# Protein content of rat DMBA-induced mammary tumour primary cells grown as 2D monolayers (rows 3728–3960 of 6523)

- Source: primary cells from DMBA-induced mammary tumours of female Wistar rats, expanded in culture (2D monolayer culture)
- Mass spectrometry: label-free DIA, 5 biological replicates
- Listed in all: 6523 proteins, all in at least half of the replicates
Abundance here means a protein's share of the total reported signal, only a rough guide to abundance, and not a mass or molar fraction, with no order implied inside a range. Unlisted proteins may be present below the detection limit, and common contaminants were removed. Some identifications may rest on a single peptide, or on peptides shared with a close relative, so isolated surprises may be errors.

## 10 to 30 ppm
Protein ABHD1 (Abhd1) [Q5RK23]; Acyl-CoA synthetase family member 3 (Acsf3) [D3ZUX7]; Aftiphilin (Aftph) [D3ZQQ1]; Adenosylhomocysteinase-like 2 (Ahcyl2) [D3ZWL6]; A-kinase anchor protein 8 (Akap8) [Q63014]; A-kinase anchoring protein 9 (Akap9) [A0A0G2K548]; Aldehyde dehydrogenase, dimeric NADP-preferring (Aldh3a1) [P11883]; RNA demethylase ALKBH5 (Alkbh5) [D3ZKD3]; AlkB homolog 6 (Alkbh6) [G3V9E2]; Archaemetzincin-2 (Amz2) [Q400C7]; Ankyrin repeat domain 13a (Ankrd13a) [A0A8I5ZL63]; Anthrax toxin receptor (Antxr2) [A0A8I6A282]; AT-rich interaction domain 1B (Arid1b) [A0A0G2JVD3]; Armadillo repeat containing, X-linked 2 (Armcx2) [Q642B5]; Activating signal cointegrator 1 complex subunit 1 (Ascc1) [G3V619]; Autophagy related 13 (Atg13) [D3ZA45]; Autophagy protein 5 (Atg5) [Q3MQ06]; Copper-transporting ATPase 1 (Atp7a) [P70705]; Ataxin 7-like 3B (Atxn7l3b) [D3ZFQ1]; Beta 3-glucosyltransferase (B3glct) [A0A0G2JUT7]; BRCA2 and CDKN1A interacting protein (Bccip) [D3ZB65]; Branched-chain alpha-ketoacid dehydrogenase kinase (Bckdk) [Q00972]; Breakpoint cluster region protein (Bcr) [F1LXF1]; D-beta-hydroxybutyrate dehydrogenase, mitochondrial (Bdh1) [P29147]; Bifunctional apoptosis regulator (Bfar) [Q5PQN2]; Vesicle transport protein SEC20 (Bnip1) [Q8VHI8]; Biorientation of chromosomes in cell division protein 1 (Bod1) [Q6AYJ2]; Biorientation of chromosomes in cell division 1-like 1 (Bod1l1) [M0RC54]; BRCA1-associated ATM activator 1 (Brat1) [D3ZSM9]; Bromodomain containing 3 (Brd3) [D3ZWU1].
Similar to human chromosome 9 open reading frame 78 (C3h9orf78) [A0A096MJX5]; RIKEN cDNA 1110065P20 gene (C5h1orf122) [D3ZK76]; Caveolin-2 (Cav2) [Q2IBC5]; Coiled-coil domain-containing protein 134 (Ccdc134) [Q5M862]; Coiled-coil domain-containing protein 93 (Ccdc93) [Q5BJT7]; CCN family member 1 (Ccn1) [Q9ES72]; G1/S-specific cyclin-D1 (Ccnd1) [P39948]; Cyclin-D1-binding protein 1 (Ccndbp1) [Q5BK06]; Cdc42 effector protein 1 (Cdc42ep1) [A1A5P0]; Ceramide synthase 5 (Cers5) [D4AA91]; Charged multivesicular body protein 7 (Chmp7) [D4A7H9]; Creatine kinase U-type, mitochondrial (Ckmt1/Ckmt2) [P25809]; Coenzyme A synthase (Coasy) [Q5XIA5]; Conserved oligomeric Golgi complex subunit 8 (Cog8) [B5DF86]; COMMD1 N-terminal domain-containing protein (Commd1) [A0A8I6A5I4]; Cleavage and polyadenylation specificity factor subunit 4 (Cpsf4) [Q5FVR7]; Protein cereblon (Crbn) [Q56AP7]; C-terminal-binding protein 2 (Ctbp2) [Q9EQH5]; protein-serine/threonine phosphatase (Ctdp1) [A0A0G2K0J7]; Ubiquitin carboxyl-terminal hydrolase CYLD (Cyld) [Q66H62]; DDB1 and CUL4 associated factor 1 (Dcaf1) [D3ZKB7]; Discoidin, CUB and LCCL domain-containing protein 2 (Dcbld2) [Q91ZV2]; Dynactin subunit 5 (Dctn5) [A0A8I6A0T5]; RNA helicase (Ddx50) [A0A8I6AUH3]; ATP-dependent DNA/RNA helicase DHX36 (Dhx36) [D4A2Z8]; Disks large homolog 4 (Dlg4) [P31016]; DnaJ heat shock protein family (Hsp40) member C21 (Dnajc21) [A0A0G2QC19]; DnaJ homolog subfamily C member 25 (Dnajc25) [Q5BJW9]; Deoxyribonuclease-2-alpha (Dnase2) [Q9QZK8]; Dedicator of cytokinesis 4 (Dock4) [A0A8I5ZNR8].
Ephrin-B1 (Efnb1) [P52796]; Receptor protein-tyrosine kinase (Egfr) [G3V6K6]; EH domain binding protein 1 (Ehbp1) [F1LVX2]; Etoposide-induced protein 2.4 homolog (Ei24) [Q4KM77]; Elongin-A (Eloa) [Q63187]; Endoglin (Eng) [Q6Q3E8]; Ephrin type-A receptor 5 (Epha5) [P54757]; Fatty acyl-CoA reductase 1 (Far1) [Q66H50]; F-box only protein 30 (Fbxo30) [Q5XI67]; F-box only protein 7 (Fbxo7) [Q68FS3]; F-box and WD-40 domain protein 17 (Fbxw17) [D3Z9G1]; F-box/WD repeat-containing protein 8 (Fbxw8) [P0DL28]; FUN14 domain containing 2 (Fundc2) [D3ZAQ0]; FYVE and coiled-coil domain autophagy adaptor 1 (Fyco1) [D3Z9D2]; Tyrosine-protein kinase Fyn (Fyn) [Q62844]; Polypeptide N-acetylgalactosaminyltransferase 1 (Galnt1) [Q10473]; Guanylate binding protein 5 (Gbp5) [F1M9F6]; Gamma-glutamyl cyclotransferase (Ggct) [D3ZPV8]; GPN-loop GTPase (Gpn1) [A0A8I6ATM7]; GSK3B-interacting protein (Gskip) [Q5PPI3]; General transcription factor IIF subunit 1 (Gtf2f1) [Q6AY96]; General transcription factor IIF subunit 2 (Gtf2f2) [Q01750]; HCLS1-associated protein X-1 (Hax1) [Q7TSE9]; 5'-deoxynucleotidase HDDC2 (Hddc2) [D3ZKT8]; Inositol monophosphatase 2 (Impa2) [Q8CIN7]; Inositol polyphosphate-1-phosphatase (Inpp1) [Q5RJK6]; IQ motif containing GTPase activating protein 3 (Iqgap3) [D3ZCS4]; Iron-sulfur cluster assembly 1 homolog, mitochondrial (Isca1) [Q80W96]; Pre-mRNA-splicing factor ISY1 homolog (Isy1) [Q6AYB3]; Potassium channel tetramerization domain containing 12 (Kctd12) [A0A8I5Y7I2].
Kinesin-like protein KIF21B (Kif21b) [F1M5N7]; Kynurenine--oxoglutarate transaminase 1 (Kyat1) [Q08415]; L-2-hydroxyglutarate dehydrogenase (L2hgdh) [D3ZVS2]; Laminin subunit alpha 2 (Lama2) [A0A0G2JWX2]; Ragulator complex protein LAMTOR4 (Lamtor4) [D4AD29]; Leucine carboxyl methyltransferase 1 (Lcmt1) [Q6P4Z6]; Lipid droplet assembly factor 1 (Ldaf1) [Q6UK00]; Low-density lipoprotein receptor (Ldlr) [P35952]; LETM1 domain containing 1 (Letmd1) [G3V996]; Galectin-like (Lgalsl) [B4F7A3]; DNA ligase (Lig3) [A0A0G2JV76]; 15 kDa interferon-responsive protein-like (LOC102547850) [A0A8I6ATS8]; ribose-phosphate diphosphokinase (LOC314140) [A0A0G2JSV3]; Protein-lysine 6-oxidase (Lox) [P16636]; LUC7-like (Luc7l) [G3V9R0]; Mitotic arrest deficient 1 like 1 (Mad1l1) [D3ZIV3]; MAGE family member D2 (Maged2) [Q3B7U1]; Membrane associated ring-CH-type finger 5 (Marchf5) [F7FGS9]; Methylcrotonoyl-CoA carboxylase subunit alpha, mitochondrial (Mccc1) [Q5I0C3]; Meis homeobox 2 (Meis2) [D4A2T5]; Mitofusin-2 (Mfn2) [Q8R500]; [F-actin]-monooxygenase MICAL1 (Mical1) [D3ZBP4]; MIF4G domain-containing protein (Mif4gd) [Q6AXU7]; Ubiquitin carboxyl-terminal hydrolase MINDY (Mindy3) [D3Z916]; Myeloid leukemia factor 2 (Mlf2) [A0A0G2K8Z8]; Metabolism of cobalamin associated A (Mmaa) [D3ZNY3]; MOB kinase activator 3A (Mob3a) [B5DEX8]; Double-strand break repair protein MRE11 (Mre11) [Q9JIM0]; Large ribosomal subunit protein uL14m (Mrpl14) [Q7M0E7]; Large ribosomal subunit protein bL17m (Mrpl17) [Q6PDW6].
Large ribosomal subunit protein uL24m (Mrpl24) [Q66H47]; Large ribosomal subunit protein uL3m (Mrpl3) [P18665]; Large ribosomal subunit protein mL37 (Mrpl37) [Q6AXT0]; Mitochondrial ribosomal protein L4 (Mrpl4) [D4A131]; Mitochondrial ribosomal protein L48 (Mrpl48) [D3ZDX7]; 39S ribosomal protein L49, mitochondrial (Mrpl49) [Q7TP77]; Mesothelin (Msln) [Q9ERA7]; ATP synthase F(0) complex subunit a (Mt-atp6) [P05504]; Myotubularin related protein 9 (Mtmr9) [Q5XIN4]; Interferon-induced GTP-binding protein Mx1 (Mx1) [P18588]; N(alpha)-acetyltransferase 20, NatB catalytic subunit (Naa20) [A0A8I6AUK2]; NAD kinase 2, mitochondrial (Nadk2) [Q1HCL7]; Neuron navigator 1 (Nav1) [D4A5I4]; NBAS subunit of NRZ tethering complex (Nbas) [F1M0U5]; Negative elongation factor complex member C/D (Nelfcd) [A0A8I6B5Y3]; Nuclear factor 1 (Nfib) [A0A8I6AFY4]; NHL repeat containing 2 (Nhlrc2) [D3ZLM5]; Nipped-B protein (Nipbl) [A0A8I6AXR8]; Nucleoporin p58/p45 (Nup58) [P70581]; 2'-5' oligoadenylate synthase (Oas1i) [Q5MYX1]; Presequence translocase associated motor 16 (Pam16) [D3ZZV1]; Poly(A)-specific ribonuclease PARN (Parn) [A0A8J8Y7Y5]; [Pyruvate dehydrogenase (acetyl-transferring)] kinase isozyme 2, mitochondrial (Pdk2) [Q64536]; Pyruvate dehydrogenase phosphatase regulatory subunit (Pdpr) [A0A8I5ZQQ3]; Peroxisomal biogenesis factor 11 beta (Pex11b) [F7FA09]; Profilin-3 (Pfn3) [M0RCP6]; Phagosome assembly factor 1 (Phaf1) [O08654]; Phosphatidylinositol 4-kinase type 2-alpha (Pi4k2a) [Q99M64]; Phosphatidylinositol 4-kinase alpha (Pi4ka) [O08662]; Phosphatidylinositol 4-phosphate 5-kinase type-1 gamma (Pip5k1c/Pip5k1a) [Q5I6B8].
Polycystin 2, transient receptor potential cation channel (Pkd2) [D4A5F1]; Serine/threonine-protein kinase N1 (Pkn1) [Q63433]; Lysosomal phospholipase A and acyltransferase (Pla2g15) [Q675A5]; Phosphoinositide phospholipase C (Plch1) [A0A096MJW8]; Phosphomevalonate kinase (Pmvk) [Q5RK24]; PTPRF interacting protein alpha 1 (Ppfia1) [D3ZZ81]; Peptidylprolyl isomerase domain and WD repeat containing 1 (Ppwd1) [D3ZVP6]; Protein prune homolog 2 (Prune2) [Q5BJR4]; Protein tyrosine phosphatase type IVA 1 (Ptp4a1/Ptp4a2) [Q78EG7]; Receptor-type tyrosine-protein phosphatase alpha (Ptpra) [Q03348]; R3H domain containing 4 (R3hdm4) [A0A8I6ALL4]; RAB GTPase activating protein 1-like (Rabgap1l) [A0A8I6G9C0]; Ral GTPase-activating protein subunit alpha-2 (Ralgapa2) [P86411]; RanBP-type and C3HC4-type zinc finger-containing protein 1 (Rbck1) [Q62921]; Ribokinase (Rbks) [A0A8I6G4T5]; Pre-mRNA-splicing factor RBM22 (Rbm22) [Q4V7D7]; Receptor expression-enhancing protein (Reep3) [A0A8I5ZZG2]; Ribonuclease L (Rnasel) [G3V915]; Ribonuclease P/MRP subunit p14 (Rpp14) [D4A157]; Ribonuclease P protein subunit p40 (Rpp40) [Q5BK64]; Serine/Arginine-related protein 53 (Rsrc1) [Q5PPJ2]; RT1 class I, locus CE16 (RT1-CE16) [A0A8J8YPS9]; Sacsin molecular chaperone (Sacs) [D4A1D3]; Sterile alpha motif domain containing 4B (Samd4b) [D4A769]; Histone deacetylase complex subunit SAP18 (Sap18) [G3V7F6]; serine--tRNA ligase (Sars2) [D3ZM09]; SR-related and CTD-associated factor 8 (Scaf8/Scaf4) [Q63623]; Succinate dehydrogenase [ubiquinone] cytochrome b small subunit, mitochondrial (Sdhd) [Q6PCT8]; O-phosphoseryl-tRNA(Sec) selenium transferase (Sepsecs) [B2GV97]; Septin-10 (Septin10) [Q5PQK1].
SEC14 and spectrin domain containing 1 (Sestd1) [B5DFL9]; Epsilon-sarcoglycan (Sgce) [Q6YAT4]; Anion exchange protein 2 (Slc4a2) [P23347]; High affinity cationic amino acid transporter 1 (Slc7a1) [P30823]; Schlafen family member 4 (Slfn4) [Q9TPX1]; SWI/SNF-related matrix-associated actin-dependent regulator of chromatin subfamily B member 1 (Smarcb1) [A0A8J8YH81]; Survival motor neuron protein (Smn1) [O35876]; Sorting nexin-15 (Snx15) [Q4V896]; Squalene monooxygenase (Sqle) [P52020]; SH3 and cysteine rich domain (Stac) [F1M107]; StAR-related lipid transfer domain containing 13 (Stard13) [D3ZU63]; Stanniocalcin-2 (Stc2) [Q9R0K8]; Serine/threonine-protein kinase 10 (Stk10) [E9PTG8]; Striatin interacting protein 1 (Strip1) [G3V8E2]; Syntaxin binding protein 3 (Stxbp3) [Q99PV2]; Surfeit locus protein 1 (Surf1) [Q9QXU2]; Symplekin (Sympk) [A0A0G2K1E5]; TGF-beta activated kinase 1/MAP3K7 binding protein 1 (Tab1) [A0A0U1RRU5]; TBC1 domain family member 9B (Tbc1d9b) [F1LRL4]; Tuftelin-interacting protein 11 (Tfip11) [Q5U2Y6]; TMEM9 domain family, member B (Tmem9b) [D3ZW49]; DNA topoisomerase 2 (Top2b) [A0A8I5Y7L4]; non-specific serine/threonine protein kinase (Tp53rka) [D3ZCD7]; Trafficking protein particle complex subunit 1 (Trappc1) [Q2KMM2]; Trafficking protein particle complex subunit 13 (Trappc13) [Q5M887]; Trafficking protein particle complex subunit 2-like protein (Trappc2l) [B2RYU6]; Tripartite motif-containing protein 3 (Trim3) [O70277]; tRNA (guanine(10)-N(2))-methyltransferase TRMT11 (Trmt11) [Q7TNK6]; Trans-Golgi network integral membrane protein TGN38 (Ttgn1) [P19814]; Tubulin--tyrosine ligase (Ttl) [Q9QXJ0].
Twinfilin actin-binding protein 2 (Twf2) [B0BMY7]; Ubiquitin-conjugating enzyme E2A (Ube2a) [A0A8I5ZMP8]; Ubiquitin-conjugating enzyme E2 B (Ube2b) [P63149]; Ubiquitin-conjugating enzyme E2 G1 (Ube2g1) [P62255]; Ubiquitin-like 7 (Ubl7) [A0A8I6AJ06]; URI1, prefoldin-like chaperone (Uri1) [D4A234]; Ubiquitin carboxyl-terminal hydrolase 19 (Usp19) [Q6J1Y9]; UDP-glucuronic acid decarboxylase 1 (Uxs1) [Q5PQX0]; Vang-like protein (Vangl1) [D3ZKC8]; Vasorin (Vasn) [D3ZAE6]; Vacuolar ATPase assembly protein VMA12 (Vma12) [Q5BK13]; Uncharacterized protein (Wdr13) [G3V6Q3]; WD repeat domain 53 (Wdr53) [D4ADI9]; WD repeat-containing protein 70 (Wdr70) [Q5EB92]; WD repeat domain 82 (Wdr82) [M0R565]; WD repeat domain phosphoinositide-interacting protein 2 (Wipi2) [Q6AY57]; DNA repair protein XRCC1 (Xrcc1) [Q9ESZ0]; X-ray repair cross-complementing protein 5 (Xrcc5) [G3V817]; 5'-3' exoribonuclease 1 (Xrn1) [D4ABN8]; Z-DNA-binding protein 1 (Zbp1) [Q8VDA5]; Zinc finger CCCH-type containing 4 (Zc3h4) [D3ZVW3]; Zinc-regulated GTPase metalloprotein activator 1 (Zng1) [Q99MB4]; Outer kinetochore KNL1 complex subunit ZWINT (Zwint) [Q8VIL3].